**EGM_14190 – Proteasome subunit beta, Macaca fascicularis**

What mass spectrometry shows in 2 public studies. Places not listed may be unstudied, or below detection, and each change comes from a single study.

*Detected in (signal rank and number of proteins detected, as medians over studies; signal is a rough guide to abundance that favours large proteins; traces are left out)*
cerebral cortex | #1100 of 5300 (1 study)
spinal cord | #1100 of 5200 (1 study)
liver | #1000 of 4300 (1 study)